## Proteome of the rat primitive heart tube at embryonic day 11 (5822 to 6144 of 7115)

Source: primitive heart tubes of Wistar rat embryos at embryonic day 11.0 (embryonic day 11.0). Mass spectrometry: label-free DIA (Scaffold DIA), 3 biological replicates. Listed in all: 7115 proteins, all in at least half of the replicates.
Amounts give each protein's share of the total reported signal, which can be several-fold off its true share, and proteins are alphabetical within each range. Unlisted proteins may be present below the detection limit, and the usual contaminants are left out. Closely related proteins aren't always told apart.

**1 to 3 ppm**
• A0A0G2JZE1, Death domain-containing protein
• AABR07071101.1, Gp_dh_N domain-containing protein
• Abat, 4-aminobutyrate aminotransferase, mitochondrial
• Abi3, ABI family, member 3
• ABRAXAS1, BRCA1-A complex subunit Abraxas 1
• Adamts1, A disintegrin and metalloproteinase with thrombospondin motifs 1
• Aen, Apoptosis-enhancing nuclease
• Afg2b, ATPase family gene 2 protein homolog B
• Aida, Axin interactor, dorsalization-associated
• Alox15, Polyunsaturated fatty acid lipoxygenase ALOX15
• Amdhd2, N-acetylglucosamine-6-phosphate deacetylase
• Amotl1, Angiomotin-like 1
• Anapc11, Anaphase-promoting complex subunit 11
• Ank2, Ankyrin 2
• Ankrd40, Ankrd40 protein
• Apcs, Serum amyloid P-component
• Apip, Methylthioribulose-1-phosphate dehydratase
• Appbp2, Amyloid protein-binding protein 2
• Arap3, ArfGAP with RhoGAP domain, ankyrin repeat and PH domain 3
• Arhgap42, Rho GTPase-activating protein 42
• Asb3, Ankyrin repeat and SOCS box-containing 3
• Atf2, Cyclic AMP-dependent transcription factor ATF-2
• Atp6ap2, Renin receptor
• Atxn3, Ataxin-3
• B3gat3, Galactosylgalactosylxylosylprotein 3-beta-glucuronosyltransferase
• Bag4, BAG cochaperone 4
• Bcl9l, B-cell CLL/lymphoma 9-like (Predicted), isoform CRA_a
• Bcor, BCL6 co-repressor
• Bicra, BRD4-interacting chromatin-remodeling complex-associated protein
• Bin2, Bridging integrator 2
• Bmp2k, BMP-2-inducible kinase
• Bnip3, BCL2-interacting protein 3
• Bnip3l, BCL2-interacting protein 3-like
• Brms1l, BRMS1-like transcriptional repressor
• Brwd3, Bromodomain and WD repeat domain-containing 3
• Btd, Biotinidase
• Carmil2, Capping protein regulator and myosin 1 linker 2
• Cbfa2t2, CBFA2/RUNX1 partner transcriptional co-repressor 2
• Cbx2, Chromobox 2
• Ccdc117, Coiled-coil domain-containing protein 117
• Ccnd1, G1/S-specific cyclin-D1
• Ccndbp1, Cyclin-D1-binding protein 1
• Cdca3, Cell division cycle-associated protein 3
• Cdk14, Cyclin-dependent kinase 14
• Cend1, Cell cycle exit and neuronal differentiation protein 1
• Cep164, Centrosomal protein 164
• Cept1, Choline/ethanolaminephosphotransferase 1
• Cfhr1, Complement component factor h-like 1
• Cgref1, Cell growth regulator with EF hand domain protein 1
• Chd1l, Chromodomain helicase DNA-binding protein 1-like
• Clasrp, CLK4-associating serine/arginine rich protein
• Clic6, Chloride intracellular channel protein 6
• Clip2, CAP-Gly domain-containing linker protein 2
• Cmip, C-Maf-inducing protein
• Col6a2, Collagen type VI alpha 2 chain
• Coq6, Ubiquinone biosynthesis monooxygenase COQ6, mitochondrial
• Crat, Carnitine O-acetyltransferase
• Crb2, Crumbs cell polarity complex component 2
• Crtc2, CREB-regulated transcription coactivator 2
• Cry2, Cryptochrome-2
• Dda1, DET1- and DDB1-associated protein 1
• Ddhd2, DDHD domain-containing 2
• Dennd2a, DENN domain-containing 2A
• Dgkd, Diacylglycerol kinase
• Dhx34, DExH-box helicase 34
• Dnaaf9, Dynein axonemal assembly factor 9
• Dnajc24, DnaJ heat shock protein family (Hsp40) member C24
• Dock4, Dedicator of cytokinesis 4
• Dtx2, E3 ubiquitin-protein ligase
• Dxo, Decapping and exoribonuclease protein
• Ect2, Epithelial cell-transforming 2
• Efs, Embryonal Fyn-associated substrate
• Egflam, Pikachurin
• Eif2ak3, Eukaryotic translation initiation factor 2-alpha kinase 3
• Elp6, Elongator complex protein 6
• Eml3, EMAP-like 3
• Entpd1, Ectonucleoside triphosphate diphosphohydrolase 1
• Entpd6, Ectonucleoside triphosphate diphosphohydrolase 6
• Ercc1, ERCC excision repair 1, endonuclease non-catalytic subunit
• Ercc4, ERCC excision repair 4, endonuclease catalytic subunit
• Ercc5, ERCC excision repair 5, endonuclease
• Erlec1, Endoplasmic reticulum lectin 1
• Extl2, Exostoses (Multiple)-like 2, isoform CRA_a
• F13a1, Coagulation factor XIII A chain
• Fam204a, Family with sequence similarity 204, member A
• Fam210b, Family with sequence similarity 210, member B
• Fam76b, Protein FAM76B
• Fbxl19, F-box and leucine-rich repeat protein 19
• Fgfr2, Fibroblast growth factor receptor
• Fkbp14, Peptidylprolyl isomerase
• Flt4, Vascular endothelial growth factor receptor 3
• Foxp1, Forkhead box protein P1
• Frmd4a, FERM_C domain-containing protein
• Fsd1, Fibronectin type 3 and SPRY domain-containing protein
• Fzr1, Fizzy and cell division cycle 20-related 1
• Gab2, GRB2-associated-binding protein 2
• Gfod1, Glucose-fructose oxidoreductase domain-containing 1
• Glrx5, Glutaredoxin 5
• Gmeb2, Glucocorticoid modulatory element-binding protein 2
• Gnai1, Guanine nucleotide-binding protein G(i) subunit alpha-1
• Gosr2, Golgi SNAP receptor complex member 2
• Gpatch1, G patch domain containing 1 (Predicted), isoform CRA_a
• Gpatch2, G patch domain-containing 2
• Grk6, G protein-coupled receptor kinase 6
• Gtf2h1, General transcription factor IIH subunit 1
• Gtf2ird1, GTF2I repeat domain-containing 1
• Habp4, Intracellular hyaluronan-binding protein 4
• Hdac4, Histone deacetylase 4
• Hip1r, Huntingtin-interacting protein 1-related
• Hlcs, Holocarboxylase synthetase
• Hltf, Helicase-like transcription factor
• Hmg20b, High mobility group 20 B
• Icmt, Protein-S-isoprenylcysteine O-methyltransferase
• Ift52, Intraflagellar transport 52
• Ift57, Intraflagellar transport protein 57 homolog
• Ift70b, Intraflagellar transport protein 70B
• Ift81, Intraflagellar transport protein 81 homolog
• Ing4, Inhibitor of growth protein
• Inpp1, Inositol polyphosphate-1-phosphatase
• Ipp, Intracisternal A particle-promoted polypeptide
• Jmjd4, Jumonji domain containing 4 (Predicted)
• Kank3, Ankyrin repeat domain 47 (Predicted)
• Kat6a, Histone acetyltransferase KAT6A
• Kctd1, BTB/POZ domain-containing protein KCTD1
• Kdm2b, Lysine demethylase 2B
• Kif18a, Kinesin-like protein
• Klhl11, Kelch-like 11 (Drosophila) (Predicted)
• Klhl2, Kelch-like protein 2
• Klhl21, Kelch-like protein 21
• Krit1, KRIT1, ankyrin repeat-containing
• L3mbtl3, L3MBTL histone methyl-lysine-binding protein 3
• Lamc2, Laminin subunit gamma 2
• Limk1, LIM domain kinase 1
• LOC103690319, Odorant-binding protein
• Lrp6, Low-density lipoprotein receptor-related protein
• Lrrc20, Leucine-rich repeat-containing 20
• Lrrc8c, Volume-regulated anion channel subunit LRRC8C
• Madd, MAP kinase-activating death domain protein
• Map3k5, Mitogen-activated protein kinase kinase kinase
• Mau2, Cohesin loading complex subunit SCC4 homolog
• Mbd2, Methyl-CpG-binding domain protein 2
• Mboat7l1, Membrane-bound O-acyltransferase domain-containing 7-like 1
• Med26, Cofactor required for Sp1 transcriptional activation subunit 7
• Mettl26, Methyltransferase-like 26
• Mgmt, Methylated-DNA--protein-cysteine methyltransferase
• Micall1, MICAL-like protein 1
• Mid1, E3 ubiquitin-protein ligase Midline-1
• Mindy1, Ubiquitin carboxyl-terminal hydrolase MINDY-1
• Mllt10, MLLT10, histone lysine methyltransferase DOT1L cofactor
• Mlxip, MLX-interacting protein
• Mpnd, MPN domain-containing
• Mpzl1, Myelin protein zero-like protein 1
• Mrfap1, MORF4 family-associated protein 1
• Mrgbp, MRG/MORF4L-binding protein
• Mrps12, Mitochondrial ribosomal protein S12
• Msl2, MSL complex subunit 2
• Msl3, MSL complex subunit 3
• Mtg1, Mitochondrial GTPase 1
• Mtmr14, Myotubularin-related protein 14
• Mto1, Protein MTO1 homolog, mitochondrial
• Mtrf1l, Peptide chain release factor 1-like, mitochondrial
• Mttp, Microsomal triglyceride transfer protein large subunit
• Myo10, Unconventional myosin-X
• Narf, Nuclear prelamin A recognition factor
• Nat2, Arylamine N-acetyltransferase 2
• Naxe, NAD(P)H-hydrate epimerase
• Ndel1, Nuclear distribution protein nudE-like 1
• Ndrg1, Protein NDRG1
• Nek6, Serine/threonine-protein kinase Nek6
• Nemp1, Nuclear envelope integral membrane protein 1
• Net1, Neuroepithelial cell-transforming 1
• Nfil3, Nuclear factor interleukin-3-regulated protein
• Ngrn, Neugrin
• Nhsl1, NHS-like 1
• Nrde2, NRDE-2, necessary for RNA interference, domain-containing
• Nrp2, Neuropilin-2
• Nt5dc3, 5'-nucleotidase domain-containing 3
• Nubp1, Cytosolic Fe-S cluster assembly factor NUBP1
• Nubpl, Nucleotide-binding protein-like
• Nudt19, Acyl-coenzyme A diphosphatase NUDT19
• Ocln, Occludin
• Oma1, Metalloendopeptidase OMA1, mitochondrial
• Osbpl3, Oxysterol-binding protein
• Otud5, OTU domain-containing protein 5
• Otulin, Ubiquitinyl hydrolase 1
• Pabir1, P2R1A-PPP2R2A-interacting phosphatase regulator 1
• Pank2, Pantothenate kinase 2
• Papss2, 3'-phosphoadenosine-5'-phosphosulfate synthase
• Pdzd11, PDZ domain containing 11 (Predicted), isoform CRA_a
• Per1, Period circadian protein homolog 1
• Pex11b, Peroxisomal biogenesis factor 11 beta
• Pex2, Peroxisome biogenesis factor 2
• Pgap1, GPI inositol-deacylase
• Phc1, Polyhomeotic homolog 1
• Phf12, PHD finger protein 12
• Phf20l1, PHD finger protein 20-like protein 1
• Pik3ca, Phosphatidylinositol 4,5-bisphosphate 3-kinase catalytic subunit alpha isoform
• Pip4p1, Type 1 phosphatidylinositol 4,5-bisphosphate 4-phosphatase
• Pkd2, Polycystin 2, transient receptor potential cation channel
• Pkdcc, Protein kinase domain-containing, cytoplasmic
• Pla2g15, Lysosomal phospholipase A and acyltransferase
• Plcl2, Phosphoinositide phospholipase C
• Plekho2, Pleckstrin homology domain-containing O2
• Poc1a, POC1 centriolar protein A
• Polr3g, RNA polymerase III subunit G
• Pomk, Protein O-mannose kinase
• Ppp1r11, E3 ubiquitin-protein ligase PPP1R11
• Prdm11, PR/SET domain 11
• Prdm2, PR domain zinc finger protein 2
• Prkaca, cAMP-dependent protein kinase catalytic subunit alpha
• Proser1, Proline and serine-rich 1
• Prtfdc1, Hypoxanthine phosphoribosyltransferase
• Prxl2b, Prostamide/prostaglandin F synthase
• Ptgs2, Prostaglandin G/H synthase 2
• Ptprm, Protein-tyrosine-phosphatase
• Pts, 6-pyruvoyl tetrahydrobiopterin synthase
• Q66H33, Uncharacterized protein C3orf38 homolog
• Q6AXM9, RNA ligase 1
• R3hdm1, R3H domain-containing 1
• Rab8b, Ras-related protein Rab-8B
• Rad17, RAD17 checkpoint clamp loader component
• Rad9a, Cell cycle checkpoint control protein
• Radil, RCG42648, isoform CRA_a
• Ralgapa1, Ral GTPase-activating protein subunit alpha-1
• Rapgef6, Rap guanine nucleotide exchange factor (GEF) 6 (Predicted), isoform CRA_a
• Rasa2, Ras GTPase-activating protein 2
• Rbm15b, RNA-binding motif protein 15B
• Rcc1l, RCC1-like
• Reep1, Receptor expression-enhancing protein
• Renbp, N-acylglucosamine 2-epimerase
• Repin1, DNA-binding protein REPIN1
• Rflnb, Refilin-B
• Rfxap, Regulatory factor X-associated protein
• RGD1306941, Similar to CG31122-PA
• RGD1560065, Similar to RIKEN cDNA 2410004B18
• Rhpn2, Rhophilin, Rho GTPase binding protein 2 (Predicted)
• Rmc1, Regulator of MON1-CCZ1
• Rp9, RP9, pre-mRNA-splicing factor
• Rpf1, Ribosome production factor 1
• Rpp25, Ribonuclease P protein subunit p25
• Rpp40, Ribonuclease P protein subunit p40
• Rreb1, Ras-responsive element-binding protein 1
• Rspry1, Ring finger and SPRY domain-containing 1
• Samd1, Sterile alpha motif domain-containing 1
• Scyl3, SCY1-like pseudokinase 3
• Sdhaf1, Succinate dehydrogenase assembly factor 1, mitochondrial
• Septin4, Septin-4
• Septin5, Septin-5
• Sfn, Stratifin
• Sft2d3, Vesicle transport protein
• Shroom4, Shroom family member 4
• Sirt3, NAD-dependent protein deacetylase
• Slc25a15, Mitochondrial ornithine transporter 1
• Slc27a1, Long-chain fatty acid transport protein 1
• Slc35e1, Solute carrier family 35 member E1
• Slc39a14, Solute carrier family 39 (Zinc transporter), member 14 (Predicted)
• Slc4a2, Anion exchange protein 2
• Slc9a1, Sodium/hydrogen exchanger 1
• Smug1, Single-strand selective monofunctional uracil-DNA glycosylase
• Sncb, Beta-synuclein
• Sod3, Extracellular superoxide dismutase [Cu-Zn]
• Sorbs1, Sorbin and SH3 domain-containing protein 1
• Spag5, Sperm-associated antigen 5
• Spindoc, LOC361719 (Predicted)
• Sqle, Squalene monooxygenase
• Srrd, SRR1 domain-containing
• St3gal2, CMP-N-acetylneuraminate-beta-galactosamide-alpha-2,3-sialyltransferase 2
• St3gal4, CMP-N-acetylneuraminate-beta-galactosamide-alpha-2,3-sialyltransferase 4
• St3gal5, Lactosylceramide alpha-2,3-sialyltransferase
• Stk24, Serine/threonine-protein kinase 24
• Stk38l, non-specific serine/threonine protein kinase
• Suco, SUN domain-containing ossification factor
• Sumf1, Sulfatase modifying factor 1 (Predicted)
• Sytl4, Synaptotagmin-like protein 4
• Tbc1d10a, Potential RabGAP
• Tbc1d22b, TBC1 domain family, member 22B
• Tbc1d32, TBC1 domain family, member 32
• Tbc1d8, TBC1 domain family, member 8
• Tbx3, T-box transcription factor TBX3
• Tecpr2, Tectonin beta-propeller repeat-containing 2
• Tent2, Poly(A) RNA polymerase GLD2
• Terf1, Telomeric repeat-binding factor
• Tesc, Tescalcin
• Tfpi, Tissue factor pathway inhibitor
• Them4, Acyl-coenzyme A thioesterase THEM4
• Thy1, Thy-1 membrane glycoprotein
• Tie1, Receptor protein-tyrosine kinase
• Tigar, RCG30218, isoform CRA_b
• Tmem161a, Transmembrane protein 161A
• Tmem181, RGD1566403 protein
• Tmem186, Transmembrane protein 186
• Tonsl, Tonsoku-like protein
• Traf4, TNF receptor-associated factor
• Traf7, TNF receptor-associated factor 7
• Trmt11, tRNA (guanine(10)-N(2))-methyltransferase TRMT11
• Tspyl5, TSPY-like 5
• Ttc7b, Tetratricopeptide repeat domain 7B
• Ube2f, NEDD8-conjugating enzyme UBE2F
• Ube2q2, Ubiquitin-conjugating enzyme E2 Q2
• Uhrf1bp1l, UHRF1-binding protein 1-like
• Uqcc4, Ubiquinol-cytochrome c reductase complex assembly factor 4
• Urgcp, RCG35712, isoform CRA_e
• Usp40, Ubiquitin-specific peptidase 40
• Usp46, Ubiquitin carboxyl-terminal hydrolase 46
• Vps33b, Vacuolar protein sorting-associated protein 33B
• Wdcp, WD repeat and coiled-coil-containing protein
• Wdr35, WD repeat-containing protein 35
• Wdr83, WD repeat domain-containing protein 83
• Wnk2, Non-specific serine/threonine protein kinase
• Yif1a, Yip1 interacting factor homolog (S. cerevisiae)
• Zbtb39, Zinc finger and BTB domain containing 39 (Predicted)
• Zbtb8os, Protein archease
• Zcchc7, Zinc finger CCHC domain-containing protein 7
• Zcrb1, Zinc finger CCHC-type and RNA-binding motif-containing protein 1
• Zfp37, Zinc finger protein 37
• Zfp41, Zinc finger protein 41
• Zfp511, Zinc finger protein 511
• Zfp647, Zinc finger protein 250-like
• Zfp800, Zinc finger protein 800
• Zkscan1, Zinc finger protein with KRAB and SCAN domains 1
• Znf740, Zinc finger protein 740
• Znhit3, Zinc finger HIT domain-containing protein 3
• Zscan26, Zinc finger and SCAN domain-containing 26